Malate dehydrogenase, cytoplasmic (Mdh1) in Rattus norvegicus

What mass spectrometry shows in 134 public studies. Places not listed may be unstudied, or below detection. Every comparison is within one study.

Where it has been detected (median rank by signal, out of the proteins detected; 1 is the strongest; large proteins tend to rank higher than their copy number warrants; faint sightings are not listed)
- cerebellar white matter | rank 9 of 4900 (1 study)
- cerebral cortex | rank 11 of 3900 (1 study)
- cerebellum molecular layer | rank 14 of 5100 (1 study)
- kidney | rank 21 of 4000 (6 studies, 11 to 57)
- trigeminal ganglion | rank 25 of 4800 (1 study)
- thymus | rank 23 of 3800 (1 study)
- right atrium | rank 29 of 5700 (1 study)
- PC12 cells | rank 23 of 3600 (3 studies, 23 to 65)
- spinal cord | rank 29 of 5500 (4 studies, 25 to 41)
- brain | rank 23 of 3000 (8 studies, middle half 18 to 45)
- left atrium | rank 33 of 5600 (1 study)
- frontal cortex | rank 37 of 5800 (2 studies, 22 to 52)
- cultured neuronal cells | rank 45 of 6300 (1 study)
- left ventricle | rank 43 of 5400 (1 study)
- hippocampus | rank 37 of 4000 (11 studies, middle half 34 to 47)
- right ventricle | rank 34 of 3200 (2 studies, 24 to 43)
- submandibular gland | rank 42 of 4700 (1 study)
- lateral septum | rank 39 of 3800 (1 study)
- cochlea | rank 31 of 2000 (1 study)
- nucleus accumbens | rank 53 of 5900 (2 studies, 29 to 77)
- neocortex | rank 40 of 3300 (1 study)
- heart left ventricle | rank 40 of 3000 (6 studies, 9 to 62)
- INS-1E cells | rank 60 of 6300 (2 studies, 40 to 79)
- heart | rank 36 of 2100 (14 studies, middle half 28 to 61)
- kidney tubules | rank 64 of 5900 (1 study)
- medial prefrontal cortex | rank 59 of 4500 (1 study)
- cortical neurons | rank 52 of 3300 (2 studies, 30 to 75)
- skeletal muscle | rank 46 of 2600 (2 studies, 35 to 58)
- cardiomyocytes | rank 58 of 3500 (4 studies, 22 to 110)
- muscle | rank 40 of 1400 (1 study)
- medial amygdala | rank 79 of 4500 (1 study)
- prostate | rank 73 of 3900 (1 study)
- heart ventricle | rank 56 of 2100 (1 study)
- spinal dorsal horn | rank 54 of 1700 (1 study)
- retina | rank 33 of 520 (2 studies, 16 to 50)
- tibialis anterior muscle | rank 39 of 640 (1 study)
- liver | rank 89 of 3300 (13 studies, middle half 69 to 110)
- neurointermediate lobe of pituitary | rank 130 of 7400 (2 studies, 130 to 140)
- primitive heart tube | rank 140 of 7100 (1 study)
- urine | rank 71 of 1900 (1 study)
- NR8383 cells | rank 100 of 3700 (2 studies, 57 to 150)
- lung | rank 120 of 5100 (3 studies, 99 to 170)
- plantaris muscle | rank 60 of 1100 (1 study)
- ependymal cells | rank 64 of 1100 (1 study)
- spleen | rank 100 of 2600 (1 study)
- INS-1 cells | rank 150 of 5000 (1 study)
- oligodendrocyte precursor cells | rank 130 of 3400 (1 study)
- glomerulus | rank 200 of 6200 (1 study)
- gastrocnemius muscle | rank 52 of 400 (1 study)
- ovary | rank 130 of 2400 (1 study)
- testis | rank 150 of 3000 (4 studies, 100 to 170)
- Sertoli cells | rank 180 of 4400 (1 study)
- visual cortex | rank 120 of 1900 (1 study)
- colon | rank 120 of 1800 (1 study)
- heart primordium | rank 250 of 7200 (1 study)
- astrocytes | rank 140 of 2200 (2 studies, 120 to 150)
- primary hepatocytes | rank 140 of 2200 (1 study)
- atrial cardiomyocytes | rank 200 of 4400 (1 study)
- saliva | rank 64 of 360 (1 study)
- bronchoalveolar lavage fluid | rank 74 of 470 (1 study)
- cardiac fibroblasts | rank 190 of 2800 (1 study)
- NR8383 macrophages | rank 130 of 1300 (1 study)
- cerebrospinal fluid | rank 100 of 730 (2 studies, 37 to 170)
- INS-1 832/13 cells | rank 230 of 3200 (1 study)
- RCS cells | rank 250 of 3400 (1 study)
- bone marrow mesenchymal stromal cells | rank 380 of 7300 (1 study)
- C6 cells | rank 240 of 1100 (2 studies, 140 to 340)
- spermatocytes | rank 490 of 4300 (1 study)
- periodontal ligament | rank 200 of 600 (1 study)
- skin | rank 250 of 780 (1 study)
- spermatids | rank 620 of 4200 (1 study)
- liver microtissues | rank 310 of 880 (1 study)
- cardiomyocyte-neuron co-culture | rank 580 of 2500 (1 study)
- R28 cells | rank 800 of 4200 (1 study)
- blood | rank 880 of 1400 (1 study)

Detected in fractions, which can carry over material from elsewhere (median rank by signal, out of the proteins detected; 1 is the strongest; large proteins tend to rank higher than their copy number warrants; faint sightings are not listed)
- outer renal cortex, depleted of abundant proteins | rank 7 of 1500 (1 study)
- juxtamedullary renal cortex, depleted of abundant proteins | rank 8 of 1500 (1 study)
- INS-1E cells, cytoplasm | rank 30 of 6800 (1 study)
- cultured neuronal cells, culture medium | rank 44 of 2900 (1 study)
- PC12 cells, culture medium | rank 44 of 1600 (2 studies, 41 to 46)
- frontal cortex, synaptosomes | rank 90 of 6700 (1 study)
- prefrontal cortex, cytosol | rank 38 of 1200 (2 studies, 38 to 39)
- hippocampus, synaptoneurosomes | rank 81 of 3800 (1 study)
- hippocampus, synaptosomes | rank 73 of 2100 (1 study)
- striatum, membranes | rank 82 of 2400 (1 study)
- NR8383 macrophages, culture medium | rank 46 of 540 (1 study)
- prefrontal cortex, synaptosol | rank 65 of 850 (1 study)
- prefrontal cortex, non-synaptic mitochondria | rank 73 of 960 (1 study)
- NR8383 cells, culture medium | rank 52 of 450 (1 study)
- neonatal ventricular myocytes, culture medium | rank 68 of 620 (1 study)
- primary hepatocytes, culture medium | rank 79 of 720 (1 study)
- right ventricle, mitochondria | rank 150 of 2500 (1 study)
- cultured neurons, membranes | rank 180 of 2300 (1 study)
- heart, mitochondria | rank 120 of 790 (1 study)
- C6 cells, culture medium | rank 130 of 630 (1 study)
- prefrontal cortex, synaptosomes | rank 250 of 1800 (1 study)
- liver, microsomes | rank 560 of 5400 (1 study)
- forebrain, nucleus | rank 230 of 850 (1 study)
- INS-1E cells, membranes | rank 1500 of 9300 (1 study)
- INS-1E cells, nucleus | rank 2100 of 9300 (1 study)

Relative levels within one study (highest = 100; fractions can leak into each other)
- heart 100, skeletal muscle 63, brain 46, kidney 43, down to testis 7
- kidney 100, skeletal muscle 80, lung 17, testis 12
- kidney 100, brain 92, liver 41, testis 18
- fractions of INS-1E cells: cytoplasm 100, whole 35, membranes 1, nucleus 1

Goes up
- 7-day myotubes vs undifferentiated myoblasts — membrane-enriched fraction of rat L6 myoblast cell line differentiated into myotubes — 2-fold (n=3)
- ZSF1 obese HFpEF vs WKY control — liver of rats — 1.5-fold (n=5)

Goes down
- bile acid diet (1% w/w, 10 days) vs control diet — colonic epithelial cells isolated from male Wistar Munich rats — 1.4-fold (n=5)
- Tbx18 transduction vs GFP transduction — neonatal rat ventricular myocytes in culture — 1.9-fold (n=5)

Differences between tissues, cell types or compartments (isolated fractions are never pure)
- synaptic vesicle fraction vs synaptosome fraction — Rattus norvegicus brain — 24-fold lower (n=3)
- brain vs liver — Rattus norvegicus — 2.3-fold higher (n=3)
- cardiac fibroblasts vs cardiomyocytes — Rattus norvegicus — 3.5-fold lower (n=3)
- cytoplasm vs total lysate — Rattus norvegicus INS-1E cells — 2.2-fold higher (n=3)
- membrane fraction vs total lysate — Rattus norvegicus INS-1E cells — 37-fold lower (n=3)
- nucleus vs total lysate — Rattus norvegicus INS-1E cells — 47-fold lower (n=3)
- kidney vs lung — Rattus norvegicus — 6.3-fold higher (n=8, technical repeats)
- kidney vs liver — Rattus norvegicus — 2.2-fold higher (n=3)
- tubules vs glomeruli, after ex vivo perifusion — Rattus norvegicus — 3.4-fold higher (n=3)
- liver vs brain — Rattus norvegicus — 2.2-fold lower (n=8, technical repeats)
- lung vs kidney — Rattus norvegicus — 6.4-fold lower (n=4)
- skeletal muscle vs liver, both fresh frozen — Rattus norvegicus — 4.2-fold higher (n=4)
- testis vs liver, both fresh frozen — Rattus norvegicus — 4.7-fold lower (n=4)
- testis vs kidney — Rattus norvegicus — 8.2-fold lower (n=4)
- testis vs liver — Rattus norvegicus — 2.3-fold lower (n=3)